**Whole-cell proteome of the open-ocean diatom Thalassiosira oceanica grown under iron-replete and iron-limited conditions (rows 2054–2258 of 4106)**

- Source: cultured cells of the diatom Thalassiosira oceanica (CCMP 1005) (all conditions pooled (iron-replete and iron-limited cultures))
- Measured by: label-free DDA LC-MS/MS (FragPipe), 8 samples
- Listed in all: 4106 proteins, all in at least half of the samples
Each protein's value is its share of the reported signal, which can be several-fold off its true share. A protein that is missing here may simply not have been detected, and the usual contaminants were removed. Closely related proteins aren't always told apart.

Rank,Gene name,Protein,Amount (ppm)
2054,THAOC_04462,KR domain-containing protein,23
2055,THAOC_10531,Uncharacterized protein,23
2056,THAOC_05158,UBX domain-containing protein,23
2057,THAOC_34636,Uncharacterized protein,23
2058,THAOC_00387,Methyltransferase type 11 domain-containing protein,23
2059,THAOC_33412,Uncharacterized protein,23
2060,THAOC_20832,MYND-type domain-containing protein,23
2061,THAOC_33791,PPIase cyclophilin-type domain-containing protein,23
2062,THAOC_33315,Late endosomal/lysosomal adaptor and MAPK and MTOR activator 5,23
2063,THAOC_01130,J domain-containing protein,23
2064,THAOC_28748,Uncharacterized protein,22
2065,THAOC_35890,Sugar phosphate transporter domain-containing protein,22
2066,THAOC_26190,Uncharacterized protein,22
2067,THAOC_03408,Arf-GAP domain-containing protein,22
2068,THAOC_17291,Amino acid transporter transmembrane domain-containing protein,22
2069,THAOC_09775,"GDP-Man:Man(3)GlcNAc(2)-PP-Dol alpha-1,2-mannosyltransferase",22
2070,THAOC_19503,Ribosomal protein L7/L12 C-terminal domain-containing protein,22
2071,THAOC_35261,Uncharacterized protein,22
2072,THAOC_03076,SPX domain-containing protein,22
2073,THAOC_35428,Uncharacterized protein,22
2074,THAOC_34293,YCII-related domain-containing protein,22
2075,THAOC_01879,Fe2OG dioxygenase domain-containing protein,22
2076,THAOC_35879,Protein YIF1,22
2077,THAOC_28624,FAD-binding PCMH-type domain-containing protein,22
2078,THAOC_03728,PsbP domain-containing protein,22
2079,THAOC_09102,Uncharacterized protein,22
2080,THAOC_13362,Ribosomal protein S24/S35 mitochondrial conserved domain-containing protein,22
2081,THAOC_24927,Peptidase M14 carboxypeptidase A domain-containing protein,22
2082,THAOC_32845,Phospholipid scramblase,22
2083,THAOC_23211,Cellulase domain-containing protein,22
2084,THAOC_28067,Uncharacterized protein,22
2085,THAOC_18340,Uncharacterized protein,22
2086,THAOC_26749,3-dehydrosphinganine reductase,22
2087,THAOC_08642,Uncharacterized protein,22
2088,THAOC_20396,Ricin B-type lectin domain-containing protein,22
2089,THAOC_05833,t-SNARE coiled-coil homology domain-containing protein,22
2090,THAOC_20173,Ubiquitin-like domain-containing protein,22
2091,THAOC_11519,NUP50 domain-containing protein,22
2092,THAOC_13112,B2-adapt-app_C domain-containing protein,22
2093,THAOC_20618,Choline transporter-like protein,22
2094,THAOC_02105,PPIase cyclophilin-type domain-containing protein,22
2095,THAOC_26404,Conserved oligomeric Golgi complex subunit 8,22
2096,THAOC_04380,Ornithine cyclodeaminase,22
2097,THAOC_02044,W2 domain-containing protein,22
2098,THAOC_17627,RNA helicase,22
2099,THAOC_35851,Uncharacterized protein,22
2100,THAOC_36144,Transporter,22
2101,THAOC_02672,Uncharacterized protein,21
2102,THAOC_15474,Ricin B-type lectin domain-containing protein,21
2103,THAOC_11835,Rhomboid domain-containing protein,21
2104,THAOC_16317,Uncharacterized protein,21
2105,THAOC_31104,RuvB-like helicase,21
2106,THAOC_07575,glutamate decarboxylase,21
2107,THAOC_26068,DUF7495 domain-containing protein,21
2108,THAOC_15626,ABC transporter domain-containing protein,21
2109,THAOC_16469,AAA domain-containing protein,21
2110,THAOC_01668,Uncharacterized protein,21
2111,THAOC_26303,Uncharacterized protein,21
2112,THAOC_11653,peptidylprolyl isomerase,21
2113,THAOC_07609,Thioredoxin domain-containing protein,21
2114,THAOC_33620,leucine--tRNA ligase,21
2115,THAOC_29426,T-complex protein 1 subunit gamma,21
2116,THAOC_36503,RecF/RecN/SMC N-terminal domain-containing protein,21
2117,THAOC_09679,Threonine/serine exporter-like N-terminal domain-containing protein,21
2118,THAOC_06997,EF-hand domain-containing protein,21
2119,THAOC_24309,fumarate hydratase,21
2120,THAOC_35108,Uncharacterized protein,21
2121,THAOC_05715,JAB_MPN domain-containing protein,21
2122,THAOC_25012,Peptidyl-prolyl cis-trans isomerase,21
2123,THAOC_13877,chitin synthase,21
2124,THAOC_36660,Uncharacterized protein,21
2125,THAOC_13731,Apple domain-containing protein,21
2126,THAOC_12977,LRRcap domain-containing protein,21
2127,THAOC_08093,Uncharacterized protein,21
2128,THAOC_10783,Annexin,21
2129,THAOC_23226,Uncharacterized protein,21
2130,THAOC_00107,Spt4/RpoE2 zinc finger domain-containing protein,21
2131,THAOC_14578,NAD(P)-binding domain-containing protein,21
2132,THAOC_25353,Calcineurin-like phosphoesterase domain-containing protein,21
2133,THAOC_14789,Uncharacterized protein,21
2134,THAOC_03944,UVR domain-containing protein,21
2135,THAOC_02544,Branchpoint-bridging protein,21
2136,THAOC_05073,Trafficking protein particle complex subunit,21
2137,THAOC_33140,PPIase cyclophilin-type domain-containing protein,21
2138,THAOC_14596,PKS_MT domain-containing protein,21
2139,THAOC_00364,STAS domain-containing protein,21
2140,THAOC_18975,Phosphoglycerate kinase,20
2141,THAOC_37319,Helicase ATP-binding domain-containing protein,20
2142,THAOC_17878,Uncharacterized protein,20
2143,THAOC_08867,peptidylprolyl isomerase,20
2144,THAOC_35791,subtilisin,20
2145,THAOC_21493,X8 domain-containing protein,20
2146,THAOC_34230,Calmodulin,20
2147,THAOC_34333,SnoaL-like domain-containing protein,20
2148,THAOC_17746,Proteasome endopeptidase complex,20
2149,THAOC_02479,Mitochondrial carrier protein,20
2150,THAOC_20249,Glyco_trans_2-like domain-containing protein,20
2151,THAOC_37440,Prolyl endopeptidase,20
2152,THAOC_18953,CIA30 domain-containing protein,20
2153,THAOC_21872,Sulfotransferase,20
2154,THAOC_36333,Molybdate-anion transporter,20
2155,THAOC_31634,Uncharacterized protein,20
2156,THAOC_37791,Uncharacterized protein,20
2157,THAOC_33856,Uncharacterized protein,20
2158,THAOC_25481,UDP-glucuronate decarboxylase,20
2159,THAOC_15432,Limiting CO2-inducible protein B/C beta carbonyic anhydrase domain-containing protein,20
2160,THAOC_32253,USP domain-containing protein,20
2161,THAOC_12071,Uncharacterized protein,20
2162,THAOC_02702,Sulfotransfer_1 domain-containing protein,20
2163,THAOC_34046,Uncharacterized protein,20
2164,THAOC_04622,SSD domain-containing protein,20
2165,THAOC_14249,Thioredoxin domain-containing protein,20
2166,THAOC_08851,Uncharacterized protein,20
2167,THAOC_06566,Uncharacterized protein,20
2168,THAOC_06532,Uncharacterized protein,20
2169,THAOC_36156,Uncharacterized protein,20
2170,THAOC_18152,WD_REPEATS_REGION domain-containing protein,20
2171,THAOC_04457,MYND-type domain-containing protein,20
2172,THAOC_12378,NAD(P)-binding domain-containing protein,20
2173,THAOC_08062,BZIP domain-containing protein,20
2174,THAOC_00179,Uncharacterized protein,20
2175,THAOC_12403,Ysc84 actin-binding domain-containing protein,20
2176,THAOC_35242,SnoaL-like domain-containing protein,20
2177,THAOC_08371,Protein kinase domain-containing protein,20
2178,THAOC_28666,Indole-3-glycerol phosphate synthase,20
2179,THAOC_02998,Uncharacterized protein,20
2180,THAOC_04620,SAYSvFN domain-containing protein,20
2181,THAOC_06392,Malate synthase,20
2182,THAOC_08875,GST N-terminal domain-containing protein,20
2183,THAOC_06758,Large ribosomal subunit protein bL28m,20
2184,THAOC_16115,HPt domain-containing protein,20
2185,THAOC_23125,Phosphoribosyl-AMP cyclohydrolase domain-containing protein,20
2186,ycf46,Putative Ycf46,20
2187,THAOC_35701,Protein kinase domain-containing protein,20
2188,THAOC_02066,"glucan endo-1,3-beta-D-glucosidase",20
2189,THAOC_35519,tRNA-binding domain-containing protein,20
2190,THAOC_15099,SET domain-containing protein,20
2191,THAOC_19817,Inositol polyphosphate-related phosphatase domain-containing protein,20
2192,THAOC_21488,PDZ domain-containing protein,20
2193,THAOC_35301,DNA-directed RNA polymerase subunit,19
2194,THAOC_25240,Uncharacterized protein,19
2195,THAOC_14805,EF-hand domain-containing protein,19
2196,THAOC_14541,Uncharacterized protein,19
2197,THAOC_02247,ABC1 atypical kinase-like domain-containing protein,19
2198,THAOC_13749,BHLH domain-containing protein,19
2199,THAOC_28527,Uncharacterized protein,19
2200,THAOC_02802,Histidine decarboxylase,19
2201,THAOC_33905,Amino_oxidase domain-containing protein,19
2202,THAOC_24869,Amino acid transporter transmembrane domain-containing protein,19
2203,THAOC_36348,GST N-terminal domain-containing protein,19
2204,sufC,FeS cluster assembly protein SufC,19
2205,THAOC_01139,Glyco_transf_20 domain-containing protein,19
2206,THAOC_15602,UBC core domain-containing protein,19
2207,THAOC_18084,"Succinate dehydrogenase cytochrome b560 subunit, mitochondrial",19
2208,THAOC_36759,Uncharacterized protein,19
2209,THAOC_05615,Uncharacterized protein,19
2210,THAOC_13518,SPX domain-containing protein,19
2211,THAOC_18311,Uncharacterized protein,19
2212,THAOC_28366,HSF-type DNA-binding domain-containing protein,19
2213,THAOC_16595,"(2E,6E)-farnesyl diphosphate synthase",19
2214,THAOC_33427,AAA+ ATPase domain-containing protein,19
2215,THAOC_36303,Methyltransferase FkbM domain-containing protein,19
2216,THAOC_13089,Branched-chain-amino-acid aminotransferase,19
2217,THAOC_33911,Beta_helix domain-containing protein,19
2218,THAOC_32446,UBX domain-containing protein,19
2219,THAOC_00531,COG complex component COG2 C-terminal domain-containing protein,19
2220,THAOC_20233,cGMP-dependent protein kinase,19
2221,THAOC_08058,Uncharacterized protein,19
2222,THAOC_30383,JAB_MPN domain-containing protein,19
2223,THAOC_35210,MARVEL domain-containing protein,19
2224,THAOC_25672,Peptidyl-prolyl cis-trans isomerase,19
2225,THAOC_31523,UDENN domain-containing protein,19
2226,THAOC_14217,Uncharacterized protein,19
2227,THAOC_18620,Ion_trans domain-containing protein,19
2228,THAOC_12994,Peptidase M1 leukotriene A4 hydrolase/aminopeptidase C-terminal domain-containing protein,19
2229,THAOC_35698,VTT domain-containing protein,19
2230,THAOC_04502,CCT-theta,19
2231,THAOC_07760,Uncharacterized protein,19
2232,THAOC_34350,Uncharacterized protein,19
2233,THAOC_30668,J domain-containing protein,19
2234,THAOC_06255,Peptidase C1A papain C-terminal domain-containing protein,19
2235,THAOC_31232,MPN domain-containing protein,19
2236,THAOC_13836,Macrocin O-methyltransferase,19
2237,THAOC_14806,SET domain-containing protein,19
2238,THAOC_30858,Branched-chain-amino-acid aminotransferase,19
2239,THAOC_19886,GABA aminotransferase,18
2240,THAOC_16151,Protein kinase domain-containing protein,18
2241,THAOC_29566,Uncharacterized protein,18
2242,THAOC_35845,PHM7_cyt domain-containing protein,18
2243,THAOC_18403,Arf-GAP domain-containing protein,18
2244,THAOC_30371,Sugar phosphate transporter domain-containing protein,18
2245,THAOC_11749,ATP-dependent RNA helicase,18
2246,THAOC_37574,Pyr_redox_2 domain-containing protein,18
2247,THAOC_18300,CBS domain-containing protein,18
2248,THAOC_17490,Peptidase S59 domain-containing protein,18
2249,THAOC_02732,SseB protein N-terminal domain-containing protein,18
2250,THAOC_11196,Glucose-6-phosphate 1-epimerase,18
2251,THAOC_32862,molybdopterin molybdotransferase,18
2252,THAOC_32507,Phycoerythrobilin:ferredoxin oxidoreductase,18
2253,THAOC_34985,Abscisic acid G-protein coupled receptor-like domain-containing protein,18
2254,THAOC_02295,Mitochondrial carrier protein,18
2255,THAOC_20812,Uncharacterized protein,18
2256,THAOC_06245,CS domain-containing protein,18
2257,THAOC_09874,Uncharacterized protein,18
2258,THAOC_37038,monogalactosyldiacylglycerol synthase,18